## PF3D7_0605400 Calcium-binding protein, putative, Plasmodium falciparum [C6KSQ2]

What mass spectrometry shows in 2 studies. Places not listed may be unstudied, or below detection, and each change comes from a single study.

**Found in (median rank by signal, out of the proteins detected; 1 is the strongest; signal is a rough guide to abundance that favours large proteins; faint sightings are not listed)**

* stage V gametocytes; rank 1100 of 2300 (1 study)
* cultured cells; rank 2600 of 4100 (1 study)

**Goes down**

* GID2 knockout vs wild type, in Plasmodium falciparum parasites in cultured human red blood cells, whole cell lysate: 3.4× (n=5)
* DPL deletion vs wild type, day 6, in Plasmodium falciparum IGP2 gametocytes in cultured human red blood cells: 10× (n=4)
* DPL deletion vs wild type, day 9, in Plasmodium falciparum IGP2 gametocytes in cultured human red blood cells: 8.1× (n=4)
* DPL deletion vs wild type, day 12, in Plasmodium falciparum IGP2 gametocytes in cultured human red blood cells: 10× (n=4)